## Protein abundance in the human hepatocellular carcinoma cell line HuH-7 (1 to 371 of 8166)

HuH-7 is a widely used, well-differentiated human hepatoma cell line derived from an adult hepatocellular carcinoma. Untreated cells were lysed whole and their proteome was quantified by label-free data-independent mass spectrometry. It was profiled within a panel of liver cancer lines compared for differentiation state and interferon sensitivity.

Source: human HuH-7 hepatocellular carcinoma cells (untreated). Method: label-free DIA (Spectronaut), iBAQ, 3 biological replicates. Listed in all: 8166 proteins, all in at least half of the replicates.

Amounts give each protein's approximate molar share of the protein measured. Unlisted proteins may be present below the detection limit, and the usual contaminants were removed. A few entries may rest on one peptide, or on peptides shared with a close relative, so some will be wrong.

rank	symbol	amount (%)
1	H4C1	8.6
2	ACTB	5.3
3	H3C15	3.2
4	EEF1A1	1.9
5	TUBB4B	1.8
6	KRT8	1.8
7	KRT18	1.1
8	PFN1	1.1
9	GAPDH	1
10	PRDX1	1
11	HSP90AB1	0.82
12	H1-4	0.78
13	PPIA	0.74
14	HSPE1	0.66
15	NME2	0.63
16	ENO1	0.6
17	MBNL1	0.55
18	VIM	0.52
19	ALDH1A1	0.49
20	HSPA5	0.49
21	HSPA8	0.49
22	PKM	0.47
23	TUBA1B	0.45
24	HSPD1	0.45
25	GSTP1	0.42
26	RPS25	0.4
27	H1-5	0.38
28	CFL1	0.38
29	NPM1	0.37
30	RPS28	0.37
31	EEF2	0.36
32	HNRNPA1	0.35
33	RPS18	0.35
34	TPI1	0.34
35	RPS14	0.33
36	KRT19	0.32
37	P4HB	0.32
38	ANXA2	0.31
39	RPLP2	0.3
40	RPL36	0.3
41	RPL27	0.29
42	ALDOA	0.29
43	RPSA	0.29
44	PEBP1	0.29
45	HSP90AA1	0.27
46	RPL13	0.27
47	EIF5A	0.27
48	EIF4A1	0.26
49	HNRNPA2B1	0.26
50	ATP5F1B	0.26
51	HNRNPK	0.26
52	RPS3	0.25
53	ANXA5	0.25
54	TUBB	0.25
55	PTMA	0.25
56	TUBB2A	0.25
57	YWHAB	0.24
58	RAB1B	0.24
59	PDIA3	0.24
60	RPS9	0.24
61	RPS13	0.24
62	RPS20	0.23
63	SRSF3	0.23
64	LDHA	0.23
65	RPL7A	0.22
66	RPL22	0.22
67	AHCY	0.21
68	RPL6	0.21
69	ATP5F1A	0.21
70	HNRNPC	0.21
71	ACTA2	0.21
72	RPL26	0.2
73	RPL7	0.2
74	IDH1	0.2
75	HMGB1	0.2
76	PPIB	0.2
77	RPL14	0.2
78	RPL4	0.2
79	PGAM1	0.19
80	RAN	0.19
81	RPL10A	0.19
82	VCP	0.19
83	RPL23A	0.19
84	RPL12	0.19
85	NCL	0.19
86	PRDX6	0.19
87	HSP90B1	0.19
88	RPLP1	0.19
89	RPS8	0.18
90	EEF1B2	0.18
91	RPS16	0.18
92	RPL27A	0.17
93	RPL31	0.17
94	EEF1G	0.17
95	SLC25A5	0.17
96	EEF1D	0.17
97	RPL29	0.17
98	YWHAZ	0.17
99	RPLP0	0.17
100	CLIC1	0.17
101	GSTO1	0.17
102	YWHAE	0.16
103	RPS15A	0.16
104	RPL38	0.16
105	RPS3A	0.16
106	FASN	0.16
107	CALR	0.16
108	RPS19	0.16
109	RPS17	0.16
110	RPS4X	0.16
111	HSPA2	0.15
112	HNRNPU	0.15
113	RPL35	0.15
114	RPS21	0.15
115	RPS6	0.15
116	MDH2	0.15
117	RPS10	0.15
118	S100P	0.15
119	HNRNPH1	0.14
120	RPL5	0.14
121	MIF	0.14
122	RPL18	0.14
123	RPL13A	0.13
124	ANXA4	0.13
125	H2AC20	0.13
126	RPS27L	0.13
127	PGD	0.13
128	RPL35A	0.13
129	RPL8	0.13
130	RPL11	0.13
131	RPL23	0.13
132	HSPA9	0.13
133	ERP29	0.13
134	RAB7A	0.13
135	SET	0.13
136	TPM4	0.13
137	POTEI	0.13
138	RPS7	0.12
139	FKBP1A	0.12
140	ENO2	0.12
141	SRSF1	0.12
142	PARK7	0.12
143	ST13	0.12
144	CYCS	0.12
145	FABP5	0.12
146	PRDX2	0.11
147	CKB	0.11
148	RACK1	0.11
149	SNRPD2	0.11
150	RPL34	0.11
151	GANAB	0.11
152	TAGLN2	0.11
153	CCT3	0.11
154	STMN1	0.11
155	RPL17	0.11
156	RPS11	0.11
157	RPL21	0.11
158	LASP1	0.11
159	CCT2	0.11
160	SUMO2	0.11
161	UBE2N	0.1
162	ARHGDIA	0.1
163	HNRNPA3	0.1
164	TXN	0.1
165	RPL15	0.1
166	SNRPD3	0.1
167	TKT	0.1
168	CCT8	0.1
169	SRSF2	0.1
170	PLA2G12B	0.1
171	FABP1	0.1
172	FAU	0.1
173	HSPA6	0.099
174	PCBP2	0.099
175	PDIA4	0.098
176	TUBB6	0.097
177	HMGCS1	0.096
178	HNRNPD	0.094
179	ETFB	0.094
180	SUB1	0.094
181	PRDX3	0.094
182	XRCC6	0.093
183	TMA7	0.093
184	LRRC59	0.093
185	ACAT2	0.093
186	PDLIM1	0.093
187	RPS2	0.091
188	RAB11A	0.091
189	RPL24	0.091
190	HNRNPM	0.091
191	SNRPE	0.09
192	FUS	0.09
193	ARF3	0.09
194	PHB1	0.09
195	TPT1	0.09
196	NONO	0.089
197	RANBP1	0.089
198	PRKCSH	0.088
199	SLC25A3	0.087
200	RPL10	0.086
201	YBX1	0.086
202	PDIA6	0.086
203	HINT1	0.085
204	RPS23	0.084
205	H3-7	0.084
206	RPN1	0.084
207	UBE2V1	0.083
208	GLUD1	0.083
209	RPL30	0.083
210	PABPC1	0.082
211	SRSF7	0.082
212	RPS12	0.082
213	RPS24	0.081
214	DDX39B	0.081
215	RHOA	0.081
216	HMGB2	0.081
217	UGDH	0.08
218	RPS5	0.08
219	ACTN1	0.08
220	SFPQ	0.08
221	PCBP1	0.08
222	RPS29	0.079
223	CCT4	0.079
224	TUBB1	0.078
225	ACTN4	0.078
226	CCT6A	0.077
227	AKR1C1	0.077
228	NAP1L1	0.077
229	MDH1	0.076
230	H1-1	0.075
231	ALDH2	0.075
232	TCP1	0.075
233	PHB2	0.073
234	CANX	0.073
235	RPS26	0.072
236	RDX	0.072
237	NUTF2	0.072
238	CMPK1	0.072
239	HSP90B2P	0.072
240	RPL19	0.071
241	DDX5	0.071
242	NHERF1	0.071
243	STIP1	0.07
244	RPL3	0.069
245	PA2G4	0.069
246	UBA1	0.069
247	VDAC1	0.068
248	WDR1	0.068
249	LMNA	0.068
250	ATP5ME	0.068
251	GDI2	0.067
252	LGALS3	0.067
253	RPL9	0.067
254	PTBP1	0.066
255	RPS15	0.066
256	CKAP4	0.065
257	UBE2L3	0.064
258	PCNA	0.064
259	RPL28	0.064
260	RPL32	0.064
261	SYNCRIP	0.064
262	MYL6	0.063
263	ACTG1	0.063
264	PSMA7	0.063
265	TBCA	0.063
266	NME1	0.063
267	PAICS	0.062
268	MYH9	0.062
269	CALD1	0.062
270	XPNPEP3	0.062
271	CNN2	0.061
272	IDH2	0.061
273	H1-2	0.061
274	ATP5MG	0.061
275	SPTAN1	0.06
276	RAC1	0.06
277	CORO1B	0.06
278	APRT	0.06
279	GLO1	0.059
280	PGK1	0.059
281	TRIM28	0.059
282	ARPC4	0.059
283	SSBP1	0.059
284	TMPO	0.059
285	ANP32B	0.058
286	S100A10	0.058
287	SHMT2	0.058
288	ATP5PO	0.057
289	DDX3X	0.057
290	DBI	0.057
291	FLNB	0.057
292	CCT7	0.056
293	SNRPD1	0.056
294	HSPB1	0.056
295	NUP205	0.056
296	TXNDC5	0.055
297	SPTBN1	0.055
298	PRDX5	0.055
299	SLC3A2	0.055
300	HNRNPDL	0.055
301	ACTBL2	0.055
302	IGF2BP1	0.055
303	CTSD	0.054
304	SND1	0.054
305	PSAT1	0.054
306	COX4I1	0.054
307	VDAC2	0.054
308	KHSRP	0.053
309	PHGDH	0.053
310	MAPRE1	0.053
311	XRCC5	0.052
312	CCT5	0.052
313	ANP32A	0.052
314	HNRNPL	0.052
315	CAPZA1	0.052
316	DDOST	0.051
317	DDT	0.051
318	SRSF6	0.051
319	CAPZB	0.05
320	PC	0.05
321	DPP3	0.05
322	FLNA	0.049
323	VAPA	0.049
324	PSMA1	0.049
325	CLTC	0.049
326	ATP1A1	0.048
327	ACLY	0.048
328	HSD17B10	0.048
329	KPNA2	0.048
330	CALU	0.048
331	RBBP4	0.048
332	SRP14	0.047
333	ARPC3	0.047
334	PSPH	0.047
335	COX6C	0.047
336	KRT7	0.047
337	TALDO1	0.047
338	LSM3	0.047
339	CNN3	0.047
340	ATP1B1	0.047
341	ATIC	0.047
342	SARNP	0.046
343	FEN1	0.045
344	VIL1	0.045
345	TUFM	0.045
346	DHCR7	0.044
347	RPL36AL	0.044
348	NEDD8	0.044
349	EIF6	0.044
350	ALDH1A2	0.044
351	KHDRBS1	0.044
352	MAPK1	0.044
353	PRDX4	0.044
354	EBP	0.044
355	ILF3	0.043
356	TXNDC17	0.043
357	PKLR	0.043
358	PDCD5	0.043
359	PPA1	0.043
360	CBX3	0.043
361	ANXA3	0.043
362	PTMS	0.042
363	TMSB10	0.042
364	EFTUD2	0.042
365	CS	0.042
366	ETFA	0.042
367	HAUS4	0.041
368	CAP1	0.041
369	IMPDH2	0.041
370	SERPINH1	0.041
371	ATP5PD	0.041

Keratins 8 and 18, the main intermediate filaments of hepatocytes, are among the most abundant proteins. Aldehyde dehydrogenase 1A1 and glutathione S-transferase P are also high, as are several chaperones (HSP90, BiP, HSP60).